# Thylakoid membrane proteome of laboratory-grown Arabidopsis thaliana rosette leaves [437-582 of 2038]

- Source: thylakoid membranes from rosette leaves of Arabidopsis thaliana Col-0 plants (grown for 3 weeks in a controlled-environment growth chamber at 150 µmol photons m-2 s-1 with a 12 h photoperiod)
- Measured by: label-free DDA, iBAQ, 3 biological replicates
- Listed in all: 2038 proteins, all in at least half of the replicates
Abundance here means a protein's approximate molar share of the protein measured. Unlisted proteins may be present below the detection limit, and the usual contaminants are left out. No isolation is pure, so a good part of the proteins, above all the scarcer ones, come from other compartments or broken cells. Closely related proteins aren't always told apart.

| Symbol | Protein | Amount (ppm) | Detected in |
| --- | --- | --- | --- |
| RPS24A | Small ribosomal subunit protein eS24z | 63 | 3/3 |
| At1g67280 | Probable lactoylglutathione lyase, chloroplastic | 62 | 3/3 |
| FFC | Signal recognition particle subunit SRP54, chloroplastic | 62 | 3/3 |
| PSRP6 | Large ribosomal subunit protein cL38 | 62 | 3/3 |
| RPL35A | Large ribosomal subunit protein uL29z | 61 | 3/3 |
| STN8 | Serine/threonine-protein kinase STN8, chloroplastic | 61 | 3/3 |
| RAN1/RAN3/RAN2 | GTP-binding nuclear protein Ran-1 | 61 | 3/3 |
| CAM5/CAM6/CAM7/… | Calmodulin-5 | 61 | 3/3 |
| LOS1 | Elongation factor 2 | 60 | 3/3 |
| CCD4 | Probable carotenoid cleavage dioxygenase 4, chloroplastic | 60 | 3/3 |
| TOC75-3 | Protein TOC75-3, chloroplastic | 60 | 3/3 |
| RPS20A/RPS20B | Small ribosomal subunit protein uS10z/uS10x | 60 | 3/3 |
| GRF9 | 14-3-3-like protein GF14 mu | 60 | 3/3 |
| BASS2 | Sodium/pyruvate cotransporter BASS2, chloroplastic | 59 | 3/3 |
| CPN60A1 | Chaperonin 60 subunit alpha 1, chloroplastic | 59 | 3/3 |
| NDC1 | Alternative NAD(P)H-ubiquinone oxidoreductase C1, chloroplastic/mitochondrial | 59 | 3/3 |
| RABA4A/RABA4C | Ras-related protein RABA4a | 58 | 3/3 |
| At2g20920 | At2g20920/F5H14.11 | 57 | 3/3 |
| rpoA | DNA-directed RNA polymerase subunit alpha | 57 | 3/3 |
| RPL4A | Large ribosomal subunit protein uL4z | 57 | 3/3 |
| At5g51010 | Rubredoxin-like superfamily protein | 56 | 3/3 |
| GAMMACA2 | Gamma carbonic anhydrase 2, mitochondrial | 56 | 3/3 |
| PNSB5 | Photosynthetic NDH subunit of subcomplex B 5, chloroplastic | 55 | 3/3 |
| At3g10130 | Heme-binding-like protein At3g10130, chloroplastic | 55 | 3/3 |
| FLAP1 | FLUCTUATING-LIGHT-ACCLIMATION protein 1, chloroplastic | 55 | 3/3 |
| CYTB5-E | Cytochrome b5 isoform E | 55 | 3/3 |
| COR47 | Dehydrin COR47 | 55 | 3/3 |
| At1g55450 | At1g55450/T5A14_14 | 55 | 3/3 |
| FKBP16-3 | Peptidyl-prolyl cis-trans isomerase FKBP16-3, chloroplastic | 53 | 3/3 |
| At3g12390 | Nascent polypeptide-associated complex subunit alpha-like protein 1 | 53 | 3/3 |
| ESM1 | GDSL esterase/lipase ESM1 | 53 | 3/3 |
| CPN20 | 20 kDa chaperonin, chloroplastic | 53 | 3/3 |
| RPP1A | Large ribosomal subunit protein P1w | 53 | 2/3 |
| LPA1 | Protein LOW PSII ACCUMULATION 1, chloroplastic | 53 | 3/3 |
| At3g63540 | Thylakoid lumenal 19 kDa protein, chloroplastic | 53 | 3/3 |
| At5g35170 | Adenylate kinase 5, chloroplastic | 53 | 3/3 |
| At2g20360 | NADH dehydrogenase [ubiquinone] 1 alpha subcomplex subunit 9, mitochondrial | 52 | 3/3 |
| At4g08520 | Coatomer subunit zeta-3 | 52 | 3/3 |
| SECA1 | Protein translocase subunit SECA1, chloroplastic | 52 | 3/3 |
| CIB22 | NADH dehydrogenase [ubiquinone] 1 beta subcomplex subunit 9 | 52 | 3/3 |
| AVP1 | Pyrophosphate-energized vacuolar membrane proton pump 1 | 52 | 3/3 |
| MET1 | Protein MET1, chloroplastic | 52 | 3/3 |
| DIT1 | Dicarboxylate transporter 1, chloroplastic | 52 | 3/3 |
| RS41 | Serine/arginine-rich splicing factor RS41 | 51 | 3/3 |
| ARP1 | Large ribosomal subunit protein uL3z | 51 | 3/3 |
| TGG1 | Myrosinase 1 | 51 | 3/3 |
| At2g27680 | At2g27680/F15K20.22 | 51 | 3/3 |
| At5g15320 | ATP synthase E chain | 51 | 3/3 |
| MUSE7 | 28 kDa heat/acid-stable phosphoprotein-like protein | 50 | 3/3 |
| At5g11770 | NADH dehydrogenase [ubiquinone] iron-sulfur protein 7, mitochondrial | 50 | 3/3 |
| At4g21105 | Cytochrome-c oxidase/ electron carrier | 50 | 3/3 |
| TIC55 | Protein TIC 55, chloroplastic | 50 | 3/3 |
| MTG10.17 | ATP-dependent Clp protease ATP-binding subunit | 50 | 3/3 |
| GAPA1 | Glyceraldehyde-3-phosphate dehydrogenase GAPA1, chloroplastic | 50 | 3/3 |
| GDH1 | Glycine cleavage system H protein 1, mitochondrial | 49 | 3/3 |
| PEX11D | Peroxisomal membrane protein 11D | 49 | 3/3 |
| At5g59250 | D-xylose-proton symporter-like 3, chloroplastic | 49 | 3/3 |
| At2g27290 | At2g27290 | 49 | 3/3 |
| RPS23A/RPS23B | Small ribosomal subunit protein uS12z | 49 | 3/3 |
| RABC1 | Ras-related protein RABC1 | 49 | 3/3 |
| At5g47030 | ATP synthase subunit delta', mitochondrial | 48 | 3/3 |
| TMN9 | Transmembrane 9 superfamily member 9 | 48 | 3/3 |
| RER4 | Protein RETICULATA-RELATED 4, chloroplastic | 48 | 3/3 |
| PGRL1B | PGR5-like protein 1B, chloroplastic | 48 | 3/3 |
| RPS16-1 | Small ribosomal subunit protein bS16cy | 48 | 3/3 |
| PGK1 | Phosphoglycerate kinase 1, chloroplastic | 47 | 3/3 |
| APA1 | Aspartic proteinase A1 | 47 | 3/3 |
| CEQORH | Chloroplast envelope quinone oxidoreductase homolog | 47 | 3/3 |
| APS1 | ATP sulfurylase 1, chloroplastic | 47 | 3/3 |
| At2g33220 | NADH dehydrogenase [ubiquinone] 1 alpha subcomplex subunit 13-B | 47 | 3/3 |
| DVR | Divinyl chlorophyllide a 8-vinyl-reductase, chloroplastic | 47 | 3/3 |
| LPD1 | Dihydrolipoyl dehydrogenase 1, mitochondrial | 47 | 3/3 |
| NDHV | DUF2996 family protein | 47 | 3/3 |
| OST48 | Dolichyl-diphosphooligosaccharide--protein glycosyltransferase 48 kDa subunit | 46 | 3/3 |
| CHC1 | Clathrin heavy chain 1 | 46 | 3/3 |
| GAMMACAL1 | Gamma carbonic anhydrase-like 1, mitochondrial | 46 | 3/3 |
| CDC48A/CDC48E/CDC48D | Cell division control protein 48 homolog A | 46 | 3/3 |
| TLL1 | Triacylglycerol lipase-like 1 | 46 | 3/3 |
| RPS27A/RPS27B | Small ribosomal subunit protein eS27z | 45 | 3/3 |
| PNSB3 | Photosynthetic NDH subunit of subcomplex B 3, chloroplastic | 45 | 3/3 |
| RPS11A | Small ribosomal subunit protein uS17z | 45 | 3/3 |
| TOC159 | Translocase of chloroplast 159, chloroplastic | 45 | 3/3 |
| MJC20.18 | Uncharacterized protein At5g42070 | 44 | 3/3 |
| HCF173 | Protein HIGH CHLOROPHYLL FLUORESCENCE PHENOTYPE 173, chloroplastic | 44 | 3/3 |
| HDT2 | Histone deacetylase HDT2 | 43 | 3/3 |
| GPX6 | Probable phospholipid hydroperoxide glutathione peroxidase 6, mitochondrial | 43 | 3/3 |
| SAR1A | Small COPII coat GTPase SAR1A | 43 | 3/3 |
| CYS4 | Cysteine proteinase inhibitor 4 | 43 | 3/3 |
| At5g05010 | Coatomer subunit delta | 43 | 3/3 |
| HP30-2 | Chloroplastic import inner membrane translocase subunit HP30-2 | 42 | 3/3 |
| RPL17B/RPL17A | Large ribosomal subunit protein uL22y | 42 | 3/3 |
| FC2 | Ferrochelatase-2, chloroplastic | 42 | 3/3 |
| At2g44640 | Expressed protein | 42 | 3/3 |
| PMD2 | Peroxisomal and mitochondrial division factor 2 | 42 | 3/3 |
| Z-ISO | 15-cis-zeta-carotene isomerase, chloroplastic | 42 | 3/3 |
| At4g28440 | Uncharacterized protein At4g28440 | 42 | 3/3 |
| RACK1A | Small ribosomal subunit protein RACK1z | 41 | 3/3 |
| SCY1 | Preprotein translocase subunit SCY1, chloroplastic | 41 | 3/3 |
| NAD7 | NADH dehydrogenase [ubiquinone] iron-sulfur protein 2 | 41 | 3/3 |
| RPL10AB | Large ribosomal subunit protein uL1y | 41 | 3/3 |
| At1g33810 | Zinc finger/BTB domain protein | 41 | 3/3 |
| GSTT1 | Glutathione S-transferase T1 | 40 | 3/3 |
| GRF2 | 14-3-3-like protein GF14 omega | 40 | 3/3 |
| GLDP1 | Glycine dehydrogenase (decarboxylating) 1, mitochondrial | 40 | 3/3 |
| At2g42975 | Myosin-G heavy chain-like protein | 40 | 3/3 |
| At1g67350 | At1g67350 | 40 | 3/3 |
| RABD2C/RABD2B | Ras-related protein RABD2c | 40 | 3/3 |
| SEC | SecY protein transport family protein | 40 | 3/3 |
| T18D12_110 | Initiation factor 4F subunit (DUF1350) | 40 | 3/3 |
| ndhS | NAD(P)H-quinone oxidoreductase subunit S, chloroplastic | 40 | 3/3 |
| GC1 | Epimerase family protein SDR39U1 homolog, chloroplastic | 39 | 3/3 |
| At1g01080 | At1g01080/T25K16_7 | 39 | 3/3 |
| PTAC5 | Protein disulfide isomerase pTAC5, chloroplastic | 38 | 3/3 |
| TOM9-2 | Mitochondrial import receptor subunit TOM9-2 | 38 | 3/3 |
| At1g72165/T9N14_2 | MICOS complex subunit, putative (DUF543) | 38 | 3/3 |
| TIG | Trigger factor-like protein TIG, Chloroplastic | 38 | 3/3 |
| CPN60 | Chaperonin CPN60, mitochondrial | 38 | 3/3 |
| F4P12_170 | 2,3-bisphosphoglycerate-independent phosphoglycerate mutase | 38 | 3/3 |
| ADK1 | Adenylate kinase 4 | 38 | 3/3 |
| PPD5 | PsbP domain-containing protein 5, chloroplastic | 38 | 3/3 |
| PCP | Small nuclear ribonucleoprotein E | 38 | 3/3 |
| accD | Acetyl-coenzyme A carboxylase carboxyl transferase subunit beta, chloroplastic | 37 | 3/3 |
| At1g65230 | Transmembrane protein, putative (DUF2358) | 37 | 3/3 |
| OEP24B | Outer envelope pore protein 24B, chloroplastic | 37 | 3/3 |
| LTO1 | Thiol-disulfide oxidoreductase LTO1 | 37 | 3/3 |
| PPD1 | PsbP domain-containing protein 1, chloroplastic | 37 | 3/3 |
| CTF2B | FAD/NAD(P)-binding oxidoreductase family protein | 37 | 3/3 |
| At3g01130 | ATP synthase E chain | 37 | 3/3 |
| VDE1 | Violaxanthin de-epoxidase, chloroplastic | 37 | 3/3 |
| RPL36B/RPL36C/RPL36A | Large ribosomal subunit protein eL36y | 37 | 3/3 |
| QCR6-1 | Cytochrome b-c1 complex subunit 6-1, mitochondrial | 37 | 3/3 |
| At5g19510 | Elongation factor 1-beta 2 | 37 | 3/3 |
| At4g34450 | Coatomer subunit gamma | 36 | 3/3 |
| At1g53240/At3g15020 | Malate dehydrogenase 1, mitochondrial | 36 | 3/3 |
| LHCA6 | Photosystem I chlorophyll a/b-binding protein 6, chloroplastic | 36 | 3/3 |
| RPL34C | Large ribosomal subunit protein eL34x | 36 | 3/3 |
| RPL7AA | Large ribosomal subunit protein eL8z | 36 | 3/3 |
| HHL1 | Protein HHL1, chloroplastic | 36 | 3/3 |
| PUMP1 | Mitochondrial uncoupling protein 1 | 36 | 3/3 |
| JAL35 | Jacalin-related lectin 35 | 36 | 3/3 |
| At5g48790 | AT5g48790/K24G6_12 | 35 | 3/3 |
| TIC40 | Protein TIC 40, chloroplastic | 35 | 3/3 |
| At1g55160 | WAS/WASL-interacting family protein | 35 | 3/3 |
| At5g01750 | Protein LURP-one-related 15 | 35 | 3/3 |
| At5g14030 | Translocon-associated protein subunit beta | 35 | 3/3 |
| RPL13AA | Large ribosomal subunit protein uL13z | 34 | 3/3 |